**Pfn, Profilin, Plasmodium falciparum**

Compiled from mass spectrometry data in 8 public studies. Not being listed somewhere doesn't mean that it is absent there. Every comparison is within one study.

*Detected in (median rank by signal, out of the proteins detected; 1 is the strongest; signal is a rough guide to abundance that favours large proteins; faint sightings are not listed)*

asexual blood stage (Plasmodium falciparum with Homo sapiens) — no. 120 of 5900 (1 study)
ookinetes — no. 76 of 1400 (1 study)
cultured cells — no. 230 of 3800 (2 studies, 170 to 280)
gametocytes — no. 360 of 3300 (2 studies, 170 to 560)
stage V gametocytes — no. 360 of 2300 (1 study)

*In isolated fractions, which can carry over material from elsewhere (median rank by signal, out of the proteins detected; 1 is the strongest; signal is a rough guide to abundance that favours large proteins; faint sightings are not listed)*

gametocytes, 45-60% sucrose fraction — no. 220 of 1700 (1 study)

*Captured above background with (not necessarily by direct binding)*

OZ727 probe (1 h) vs DMSO [click-chemistry pull-downs of alkylated proteins from Plasmodium falciparum-infected human red blood cells]: 51× (n=6)